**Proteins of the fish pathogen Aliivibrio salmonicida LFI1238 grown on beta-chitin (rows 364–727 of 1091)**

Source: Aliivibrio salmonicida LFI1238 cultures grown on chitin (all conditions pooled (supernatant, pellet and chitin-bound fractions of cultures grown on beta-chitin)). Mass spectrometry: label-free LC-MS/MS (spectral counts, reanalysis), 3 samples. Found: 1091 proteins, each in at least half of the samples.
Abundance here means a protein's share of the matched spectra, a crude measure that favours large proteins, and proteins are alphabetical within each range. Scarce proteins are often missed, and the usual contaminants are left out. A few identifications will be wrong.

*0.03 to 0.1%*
• aceA, Isocitrate lyase
• ackA, Acetate kinase
• acpP, Acyl carrier protein
• alr, Alanine racemase
• apt, Adenine phosphoribosyltransferase
• arcA, Arginine deiminase
• aroA, 3-phosphoshikimate 1-carboxyvinyltransferase
• aroB, 3-dehydroquinate synthase
• aroQ, 3-dehydroquinate dehydratase
• aruC, Acetylornithine aminotransferase
• astE, Succinylglutamate desuccinylase
• atpH, ATP synthase subunit delta
• bamC, Outer membrane protein assembly factor BamC
• cah, Carbonic anhydrase
• can, Carbonic anhydrase
• cheW, Chemotaxis protein CheW
• cmk, Cytidylate kinase
• codA, Cytosine deaminase
• csrA, Translational regulator CsrA
• cysK, Cysteine synthase
• cysQ, 3'(2'),5'-bisphosphate nucleotidase CysQ
• dapE, Succinyl-diaminopimelate desuccinylase
• darP, Dual-action ribosomal maturation protein DarP
• def, Peptide deformylase
• deoB, Phosphopentomutase
• deoD, Purine nucleoside phosphorylase DeoD-type
• dnaJ, Chaperone protein DnaJ
• dusA, tRNA-dihydrouridine(20/20a) synthase
• eda, 2-dehydro-3-deoxy-phosphogluconate aldolase
• efp, Elongation factor P
• fabZ, 3-hydroxyacyl-[acyl-carrier-protein] dehydratase FabZ
• fadE, Acyl-coenzyme A dehydrogenase
• ffh, Signal recognition particle protein
• flaM, Sigma-54 dependent response regulator
• fldA, Flavodoxin
• fliA, RNA polymerase sigma factor FliA
• fliG, Flagellar motor switch protein FliG
• fliL, Flagellar protein FliL
• fliN, Flagellar motor switch protein FliN
• folB, 7,8-dihydroneopterin aldolase
• fre, NAD(P)H-flavin reductase
• ftsA, Cell division protein FtsA
• gap, Glyceraldehyde-3-phosphate dehydrogenase
• gidB, Ribosomal RNA small subunit methyltransferase G
• glnS, Glutamine--tRNA ligase
• glpX, Fructose-1,6-bisphosphatase
• glyQ, Glycine--tRNA ligase alpha subunit
• gmhB, D,D-heptose 1,7-bisphosphate phosphatase
• groES, Co-chaperonin GroES
• grxA, Glutaredoxin 1
• grxB, Glutaredoxin 2
• gyrB, DNA gyrase subunit B
• hemL, Glutamate-1-semialdehyde 2,1-aminomutase
• hisF, Imidazole glycerol phosphate synthase subunit HisF
• hisH, Imidazole glycerol phosphate synthase subunit HisH
• hldE, Bifunctional protein HldE
• hpt, Hypoxanthine phosphoribosyltransferase
• hscA, Chaperone protein HscA homolog
• hslV, ATP-dependent protease subunit HslV
• hutU, Urocanate hydratase
• huvB, Heme transporter protein HuvB, putative periplasmic binding protein
• huvZ, Heme uptake and utilization protein HuvZ
• ilvC, Ketol-acid reductoisomerase (NADP(+))
• infA, Translation initiation factor IF-1
• iscA, Iron-binding protein IscA
• iscR, HTH-type transcriptional regulator IscR
• leuA, 2-isopropylmalate synthase
• leuD, 3-isopropylmalate dehydratase small subunit
• litR, HTH-type luminescence regulator LitR
• lolB, Outer-membrane lipoprotein LolB
• lpoA, Penicillin-binding protein activator LpoA
• lptA, Lipopolysaccharide export system protein LptA
• lrp, Leucine-responsive regulatory protein
• luxS, S-ribosylhomocysteine lyase
• malQ, 4-alpha-glucanotransferase
• metC, Cystathionine beta-lyase
• metH, Methionine synthase
• miaA, tRNA dimethylallyltransferase
• mnmG, tRNA uridine 5-carboxymethylaminomethyl modification enzyme MnmG
• moaC, Cyclic pyranopterin monophosphate synthase
• mog, Molybdopterin adenylyltransferase
• mrcA, Penicillin-binding protein 1A
• mscS, Small-conductance mechanosensitive channel
• mshD, Type IV pilus, mannose-sensitive hemagglutinin D (MSHD)
• mtnN, 5'-methylthioadenosine/S-adenosylhomocysteine nucleosidase
• mukE, Chromosome partition protein MukE
• nadA, Quinolinate synthase
• nagC, N-acetylglucosamine repressor
• narP, Nitrate/nitrite response regulator protein NarP
• ndk, Nucleoside diphosphate kinase
• neuA, N-acylneuraminate cytidylyltransferase
• nfuA, Fe/S biogenesis protein NfuA
• nqrC, Na(+)-translocating NADH-quinone reductase subunit C
• nrdB, ribonucleoside-diphosphate reductase
• nrdR, Transcriptional repressor NrdR
• nudE, ADP compounds hydrolase NudE
• obg, GTPase Obg
• orn, Oligoribonuclease
• pdxB, Erythronate-4-phosphate dehydrogenase
• pdxJ, Pyridoxine 5'-phosphate synthase
• pepE, Peptidase E
• pfkA, ATP-dependent 6-phosphofructokinase
• pgl, 6-phosphogluconolactonase
• polA, DNA polymerase I
• ppc, Phosphoenolpyruvate carboxylase
• ppnP, Pyrimidine/purine nucleoside phosphorylase
• prfA, Peptide chain release factor 1
• prfC, Peptide chain release factor 3
• psd, Phosphatidylserine decarboxylase proenzyme
• pspA, Phage shock protein A
• purF, Amidophosphoribosyltransferase
• purN, Phosphoribosylglycinamide formyltransferase
• purU, Formyltetrahydrofolate deformylase
• pyrB, Aspartate carbamoyltransferase catalytic subunit
• pyrD, Dihydroorotate dehydrogenase (quinone)
• pyrF, Orotidine 5'-phosphate decarboxylase
• pyrG, CTP synthase
• pyrI, Aspartate carbamoyltransferase regulatory chain
• rcpC, Flp pilus assembly protein
• rffA, Lipopolysaccharide biosynthesis protein RffA
• ribE, Riboflavin synthase
• rlmJ, Ribosomal RNA large subunit methyltransferase J
• rlmL, Ribosomal RNA large subunit methyltransferase K/L
• rluD, Pseudouridine synthase
• rnr, Ribonuclease R
• rpe, Ribulose-phosphate 3-epimerase
• rph, Ribonuclease PH
• rplO, Large ribosomal subunit protein uL15
• rplR, Large ribosomal subunit protein uL18
• rplU, Large ribosomal subunit protein bL21
• rplW, Large ribosomal subunit protein uL23
• rpmB, Large ribosomal subunit protein bL28
• rpmC, Large ribosomal subunit protein uL29
• rpmF, Large ribosomal subunit protein bL32
• rpoE, RNA polymerase sigma factor
• rpoZ, DNA-directed RNA polymerase subunit omega
• rpsH, Small ribosomal subunit protein uS8
• rpsL, Small ribosomal subunit protein uS12
• rpsQ, Small ribosomal subunit protein uS17
• rraA, Regulator of ribonuclease activity A
• rsmH, Ribosomal RNA small subunit methyltransferase H
• seqA, Negative modulator of initiation of replication
• srmB, ATP-dependent RNA helicase SrmB
• sthA, Soluble pyridine nucleotide transhydrogenase
• suhB, Inositol-1-monophosphatase
• tadG, Membrane associated secretion system protein
• tbpA, Thiamine-binding periplasmic protein
• tesB, Acyl-CoA thioesterase 2
• thiG, Thiazole synthase
• thrC, Threonine synthase
• tmaR, Pole-localizer protein TmaR
• tolB, Tol-Pal system protein TolB
• trmU, tRNA-specific 2-thiouridylase MnmA
• trpD, Anthranilate phosphoribosyltransferase
• trpS, Tryptophan--tRNA ligase
• trxA, Thioredoxin
• tupA, Extracellular tungstate binding protein
• tyrS, Tyrosine--tRNA ligase
• udp, Uridine phosphorylase
• uspA, Universal stress protein
• uspE, Universal stress protein E
• uvrA, UvrABC system protein A
• VSAL_I0032, Putative exported protein
• VSAL_I0039, Transposase
• VSAL_I0058, ParA chromosome partitioning protein
• VSAL_I0059, Chromosome partitioning protein ParB
• VSAL_I0095, Transport protein, extracellular solute-binding protein
• VSAL_I0167, Nucleotidyl transferase
• VSAL_I0169, N-acetylneuraminic acid synthase
• VSAL_I0170, UDP-N-acetylglucosamine 2-epimerase
• VSAL_I0208, Outer membrane protein
• VSAL_I0386, Chemotaxis protein
• VSAL_I0497, Ribosome hibernation promoting factor
• VSAL_I0517, Endoribonuclease L-PSP
• VSAL_I0590, RNA-binding protein
• VSAL_I0695, Pyrimidine/purine nucleotide 5'-monophosphate nucleosidase
• VSAL_I0731, Ancillary SecYEG translocon subunit
• VSAL_I0866, Lipoprotein
• VSAL_I0910, tRNA threonylcarbamoyladenosine biosynthesis protein TsaB
• VSAL_I0919, Lipoprotein
• VSAL_I0946, Lipoprotein
• VSAL_I0955, FAD:protein FMN transferase
• VSAL_I0973, Cytosol non-specific dipeptidase
• VSAL_I0981, UPF0250 protein VSAL_I0981
• VSAL_I0995, PhoH-like protein
• VSAL_I1004, Transport protein
• VSAL_I1005, TIGR02647 family protein
• VSAL_I1060, Exported protein
• VSAL_I1069, Exported protein
• VSAL_I1074, Membrane protein
• VSAL_I1144, Type IV secretion system putative lipoprotein virB7
• VSAL_I1214, beta-lactamase
• VSAL_I1243, Exported amidase
• VSAL_I1251, Membrane protein
• VSAL_I1295, HIT family protein
• VSAL_I1297, Lipoprotein
• VSAL_I1386, Topoisomerase II
• VSAL_I1475, Outer membrane protein
• VSAL_I1485, MOSC domain-containing protein
• VSAL_I1514, FAD dependent oxidoreductase
• VSAL_I1529, Glutaredoxin
• VSAL_I1534, Extracellular solute-binding protein
• VSAL_I1554, Exported protein
• VSAL_I1588, ABM domain-containing protein
• VSAL_I1607, 3',5'-cyclic-nucleotide phosphodiesterase
• VSAL_I1645, DNA-binding protein, putative phage protein
• VSAL_I1697, Exported protein
• VSAL_I1782, Metallo-beta-lactamase
• VSAL_I1825, Membrane protein
• VSAL_I1830, Exported protein
• VSAL_I1969, Lipoprotein
• VSAL_I1972, Periplasmic solute binding protein
• VSAL_I1975, Lipoprotein
• VSAL_I2033, Exported protein
• VSAL_I2075, Methyl-accepting chemotaxis protein
• VSAL_I2097, tyrosine ammonia-lyase
• VSAL_I2129, UPF0319 protein VSAL_I2129
• VSAL_I2172, YfcL protein
• VSAL_I2174, HIT domain-containing protein
• VSAL_I2273, Cytochrome c-type biogenesis protein
• VSAL_I2351, Lipoprotein
• VSAL_I2360, Dyp-type peroxidase
• VSAL_I2385, Arsenate reductase
• VSAL_I2387, Exported protein
• VSAL_I2392, Amidotransferase
• VSAL_I2431, Uncharacterized protein
• VSAL_I2434, Sec translocon accessory complex subunit YajC
• VSAL_I2529, Sigma-E factor regulatory protein RseB
• VSAL_I2535, tRNA-modifying protein YgfZ
• VSAL_I2539, UPF0149 protein VSAL_I2539
• VSAL_I2547, UPF0246 protein VSAL_I2547
• VSAL_I2563, Glutamate synthase, small subunit
• VSAL_I2660, Ubiquinol--cytochrome c reductase, cytochrome C1
• VSAL_I2666, Z-ring associated protein G
• VSAL_I2681, Phosphate transport regulator
• VSAL_I2695, Glutamyl-tRNA amidotransferase
• VSAL_I2712, Dihydrolipoyl dehydrogenase (Dihydrolipoamide dehydrogenase)
• VSAL_I2713, Hybrid peroxiredoxin (Thioredoxin reductase)
• VSAL_I2796, Periplasmic protein CpxP
• VSAL_I2823, Glucitol operon repressor
• VSAL_I2848, Uncharacterized protein
• VSAL_I2883, RNA binding protein
• VSAL_I2932, Hydrolase
• VSAL_I2989, beta-N-acetylhexosaminidase
• VSAL_I3029, NAD dependent epimerase/dehydratase
• VSAL_I3038, Outer membrane protein
• VSAL_I3067, Probable chromosome-partitioning protein ParB
• VSAL_II0013, YibL family ribosome-associated protein
• VSAL_II0018, Outer membrane protein OmpA family
• VSAL_II0151, Ferrichrome-binding periplasmic protein
• VSAL_II0206, Chloramphenicol acetyltransferase
• VSAL_II0284, 6-phosphogluconate dehydrogenase, NAD-binding
• VSAL_II0288, Exported protein
• VSAL_II0322, Membrane protein
• VSAL_II0328, Anti-sigma factor antagonist
• VSAL_II0383, Exported protein
• VSAL_II0416, Ferredoxin
• VSAL_II0512, Exported protein
• VSAL_II0527, MoxR-like ATPase
• VSAL_II0586, DUF3069 domain-containing protein
• VSAL_II0640, Lipoprotein, may be involved in cell division
• VSAL_II0650, Transcriptional regulator, response regulator
• VSAL_II0657, ATP-dependent RNA helicase
• VSAL_II0670, Cobalamin synthesis protein
• VSAL_II0697, Peptidoglycan-binding protein CsiV
• VSAL_II0797, Exported protein
• VSAL_II1088, Membrane protein
• VSAL_II1103, SAM-dependent methyltransferase
• VSAL_p320_08, DNA-binding protein, putative plasmid partition protein
• VSAL_p320_13, Peptidase, S24-like
• VSAL_p320_27, Iron ion ABC transporter, periplasmic component
• VSAL_p840_19, Exported protein
• VSAL_p840_53, Plasmid stabilization system protein
• VSAL_p840_70, Short chain dehydrogenase
• xthA, Exodeoxyribonuclease III
• yaeT, Outer membrane protein assembly factor BamA
• yfgL, Outer membrane protein assembly factor BamB
• zipA, Cell division protein ZipA
• znuA, High-affinity zinc uptake system protein ZnuA

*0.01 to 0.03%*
• anmK, Anhydro-N-acetylmuramic acid kinase
• argB, Acetylglutamate kinase
• argE, Acetylornithine deacetylase
• aroH, Phospho-2-dehydro-3-deoxyheptonate aldolase
• aspA, Aspartate ammonia-lyase
• ccmE, Cytochrome c-type biogenesis protein CcmE
• cspD, Cold shock-like protein CspD
• cspG, Cold shock-like protein CspG
• deoC, Deoxyribose-phosphate aldolase
• der, GTPase Der
• dnaB, Replicative DNA helicase
• engB, Probable GTP-binding protein EngB
• engD, Ribosome-binding ATPase YchF
• epsG, Type II secretion system core protein G
• fadA, 3-ketoacyl-CoA thiolase
• folP, Dihydropteroate synthase
• glpF, Glycerol uptake facilitator protein
• grcA, Autonomous glycyl radical cofactor
• guaC, GMP reductase
• hisI, Histidine biosynthesis bifunctional protein HisIE
• hslO, 33 kDa chaperonin
• lepB, Signal peptidase I
• miaB, tRNA-2-methylthio-N(6)-dimethylallyladenosine synthase
• minE, Cell division topological specificity factor
• modA, Molybdate-binding periplasmic protein ModA
• mukF, Chromosome partition protein MukF
• nadC, Nicotinate-nucleotide pyrophosphorylase [carboxylating]
• nadE, NH(3)-dependent NAD(+) synthetase
• nadK, NAD kinase
• nfo, Probable endonuclease 4
• parC, DNA topoisomerase 4 subunit A
• prkA, PrkA serine protein kinase
• rapA, RNA polymerase-associated protein RapA
• rbfA, Ribosome-binding factor A
• rfaF, lipopolysaccharide heptosyltransferase II
• ribC, Riboflavin synthase
• rimP, Ribosome maturation factor RimP
• rlmI, Ribosomal RNA large subunit methyltransferase I
• rluB, Pseudouridine synthase
• rplY, Large ribosomal subunit protein bL25
• rpmE, Large ribosomal subunit protein bL31
• rpmG, Large ribosomal subunit protein bL33
• rpsN, Small ribosomal subunit protein uS14
• rraB, Regulator of ribonuclease activity B
• slt, Soluble lytic murein transglycosylase
• sppA, Protease IV (Endopeptidase IV)
• tmk, Thymidylate kinase
• torR, TorCAD operon transcriptional regulatory protein TorR
• torT, Periplasmic solute binding receptor protein
• ubiX, Flavin prenyltransferase UbiX
• VSAL_I0029, Transposase
• VSAL_I0085, Transferase
• VSAL_I0101, Membrane protein
• VSAL_I0499, Lipopolysaccharide export system ATP-binding protein LptB
• VSAL_I0510, BolA-like protein
• VSAL_I0549, Ribosomal RNA small subunit methyltransferase E
• VSAL_I0631, AMP-binding acetyl-CoA synthetase
• VSAL_I0728, Membrane protein
• VSAL_I0755, Membrane protein
• VSAL_I0840, GTP cyclohydrolase 1 type 2 homolog
• VSAL_I1288, NYN domain-containing protein
• VSAL_I1301, DUF469 domain-containing protein
• VSAL_I1323, DUF1456 domain-containing protein
• VSAL_I1330, 6-carboxy-5,6,7,8-tetrahydropterin synthase
• VSAL_I1433, Exported protein
• VSAL_I1494, Acetyltransferase
• VSAL_I1659, PTS system, Lactose/Cellobiose specific IIB subunit
• VSAL_I1724, S1 motif domain-containing protein
• VSAL_I2062, D-2-hydroxyglutarate dehydrogenase
• VSAL_I2064, CBS domain-containing protein
• VSAL_I2211, Lipoprotein
• VSAL_I2236, Large ribosomal RNA subunit accumulation protein YceD
• VSAL_I2482, ABC transporter, ATP-binding domain
• VSAL_I2540, Cell division protein ZapA
• VSAL_I2564, Lipoprotein
• VSAL_I2803, Membrane protein
• VSAL_II0141, Probable transcriptional regulatory protein VSAL_II0141
• VSAL_II0369, Type II/III secretion system protein
• VSAL_II0593, Isopentenyl-diphosphate delta-isomerase
• VSAL_II0658, DUF2797 domain-containing protein
• VSAL_II1013, Heme binding protein
• VSAL_II1104, Plasmid partition protein
• VSAL_p840_39, Lipoprotein
• wzz, O-antigen length determinant protein
• yihI, Der GTPase-activating protein YihI